## Small ribosomal subunit protein RACK1 (Rack1), Rattus norvegicus

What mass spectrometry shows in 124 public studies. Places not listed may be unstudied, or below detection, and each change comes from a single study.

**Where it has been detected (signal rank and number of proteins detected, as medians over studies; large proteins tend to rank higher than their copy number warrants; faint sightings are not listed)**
  heart primordium	rank 18 of 7200 (1 study)
  primitive heart tube	rank 35 of 7100 (1 study)
  thymus	rank 26 of 3800 (1 study)
  submandibular gland	rank 59 of 4700 (1 study)
  bone marrow mesenchymal stromal cells	rank 110 of 7300 (1 study)
  prostate	rank 86 of 3900 (1 study)
  INS-1 832/13 cells	rank 94 of 3200 (1 study)
  cultured neuronal cells	rank 140 of 6300 (1 study)
  NR8383 cells	rank 120 of 3700 (2 studies, 100 to 130)
  RCS cells	rank 110 of 3400 (1 study)
  ovary	rank 96 of 2400 (1 study)
  oligodendrocyte precursor cells	rank 130 of 3400 (1 study)
  tendon	rank 36 of 220 (1 study)
  astrocytes	rank 120 of 2200 (2 studies, 49 to 190)
  INS-1E cells	rank 200 of 6300 (2 studies, 140 to 260)
  PC12 cells	rank 160 of 3600 (3 studies, 92 to 240)
  NR8383 macrophages	rank 120 of 1300 (1 study)
  cardiomyocytes	rank 220 of 3500 (4 studies, 210 to 420)
  testis	rank 200 of 3000 (4 studies, 170 to 240)
  cortical neurons	rank 210 of 3300 (2 studies, 140 to 290)
  C6 cells	rank 120 of 1100 (2 studies, 71 to 180)
  cardiac fibroblasts	rank 200 of 2800 (1 study)
  colon	rank 180 of 1800 (1 study)
  lung	rank 300 of 5100 (3 studies, 260 to 320)
  spleen	rank 260 of 2600 (1 study)
  medial prefrontal cortex	rank 340 of 4500 (1 study)
  periodontal ligament	rank 130 of 600 (1 study)
  kidney	rank 340 of 4000 (6 studies, 310 to 1000)
  frontal cortex	rank 430 of 5800 (2 studies, 340 to 520)
  skeletal muscle	rank 290 of 2600 (2 studies, 260 to 320)
  liver	rank 320 of 3000 (14 studies, middle half 260 to 440)
  primary hepatocytes	rank 270 of 2200 (1 study)
  Sertoli cells	rank 400 of 4400 (1 study)
  cochlea	rank 270 of 2000 (1 study)
  lateral septum	rank 380 of 3800 (1 study)
  ependymal cells	rank 210 of 1100 (1 study)
  cardiomyocyte-neuron co-culture	rank 320 of 2500 (1 study)
  R28 cells	rank 440 of 4200 (1 study)
  atrial cardiomyocytes	rank 450 of 4400 (1 study)
  muscle	rank 270 of 1400 (1 study)
  liver microtissues	rank 220 of 880 (1 study)
  medial amygdala	rank 540 of 4500 (1 study)
  spermatids	rank 520 of 4200 (1 study)
  neurointermediate lobe of pituitary	rank 700 of 7400 (2 studies, 610 to 790)
  biotube graft	rank 340 of 1600 (1 study)
  trigeminal ganglion	rank 590 of 4800 (1 study)
  hippocampus	rank 580 of 4600 (8 studies, middle half 530 to 660)
  cerebral cortex	rank 530 of 3900 (1 study)
  heart left ventricle	rank 500 of 3300 (4 studies, 390 to 700)
  brain	rank 500 of 3200 (9 studies, middle half 410 to 550)
  INS-1 cells	rank 670 of 5000 (1 study)
  glomerulus	rank 740 of 6200 (1 study)
  kidney tubules	rank 740 of 5900 (1 study)
  retina	rank 230 of 520 (2 studies, 190 to 270)
  heart ventricle	rank 470 of 2100 (1 study)
  spermatocytes	rank 700 of 4300 (1 study)
  cerebrospinal fluid	rank 350 of 990 (1 study)
  spinal cord	rank 830 of 5500 (4 studies, 360 to 2200)
  heart	rank 530 of 2100 (14 studies, middle half 460 to 620)
  bronchoalveolar lavage fluid	rank 280 of 470 (1 study)
  neocortex	rank 740 of 3300 (1 study)
  right ventricle	rank 420 of 1000 (1 study)
  visual cortex	rank 580 of 1900 (1 study)
  gastrocnemius muscle	rank 280 of 400 (1 study)
  tibialis anterior muscle	rank 440 of 640 (1 study)
  spinal dorsal horn	rank 870 of 1700 (1 study)
  nucleus accumbens	rank 1700 of 5900 (2 studies, 990 to 2300)
  cerebellum molecular layer	rank 1900 of 5100 (1 study)
  cerebellar white matter	rank 2100 of 4900 (1 study)

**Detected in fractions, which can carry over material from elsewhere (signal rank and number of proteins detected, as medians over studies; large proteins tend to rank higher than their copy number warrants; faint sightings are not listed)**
  INS-1E cells, nucleus	rank 120 of 9300 (1 study)
  INS-1E cells, membranes	rank 150 of 9300 (1 study)
  BxPC-3 cells, extracellular vesicles (Homo sapiens with Rattus norvegicus)	rank 110 of 960 (1 study)
  PC12 cells, culture medium	rank 150 of 1600 (2 studies, 140 to 160)
  INS-1E cells, cytoplasm	rank 390 of 6800 (1 study)
  spleen, extracellular matrix extract	rank 100 of 480 (1 study)
  hippocampus, synaptosomes	rank 230 of 2100 (1 study)
  cardiomyocytes, membranes and myofilaments	rank 230 of 1500 (1 study)
  L6 myoblasts, membranes	rank 500 of 6200 (1 study)
  cultured neuronal cells, culture medium	rank 350 of 2900 (1 study)
  neonatal ventricular myocytes, culture medium	rank 170 of 620 (1 study)
  C6 cells, culture medium	rank 180 of 630 (1 study)
  right ventricle, mitochondria	rank 380 of 2500 (1 study)
  frontal cortex, synaptosomes	rank 630 of 6700 (1 study)
  NR8383 cells, culture medium	rank 220 of 780 (1 study)
  spermatids, manchette	rank 330 of 1700 (1 study)
  brain, synaptic vesicles	rank 470 of 3200 (1 study)
  prefrontal cortex, synaptosomes	rank 370 of 1800 (1 study)
  hippocampus, synaptoneurosomes	rank 580 of 3800 (1 study)
  cultured neurons, membranes	rank 540 of 2300 (1 study)
  striatum, membranes	rank 710 of 2400 (1 study)
  liver, microsomes	rank 1300 of 5400 (1 study)

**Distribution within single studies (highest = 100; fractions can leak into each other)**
  liver 100, testis 65, skeletal muscle 60, spleen 58, down to heart 30
  fractions of INS-1E cells: nucleus 100, membranes 47, whole 46, cytoplasm 27

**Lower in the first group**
  secreted proteins in the culture medium of rat PC12 cells; VAMP7 knockout vs wild type: 4.2x (n=3)

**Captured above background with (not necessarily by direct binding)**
  anti-HA pull-downs from rat INS-1E cells; Tent5a wild-type pull-down vs uninduced control pull-down: quantified only in Tent5a WT (n=4)
  anti-HA pull-downs from rat INS-1E cells; catalytically inactive Tent5a M1 pull-down vs uninduced control pull-down: quantified only in Tent5a M1 (n=4)

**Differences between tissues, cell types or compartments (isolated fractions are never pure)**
  Rattus norvegicus; brain vs liver: 1.9x lower (n=3)
  Rattus norvegicus INS-1E cells; cytoplasm vs total lysate: 2.2x lower (n=3)
  Rattus norvegicus INS-1E cells; nucleus vs total lysate: 2.1x higher (n=3)
  Rattus norvegicus; kidney vs liver: 1.5x lower (n=3)
  Rattus norvegicus; liver vs brain: 2.5x higher (n=8, technical repeats)
  Rattus norvegicus; lung vs kidney: 1.6x lower (n=4)
  Rattus norvegicus; skeletal muscle vs liver, both fresh frozen: 2.2x lower (n=4)
  Rattus norvegicus; skeletal muscle vs heart: 2.3x higher (n=8, technical repeats)
  Rattus norvegicus; testis vs liver, both fresh frozen: 1.7x lower (n=4)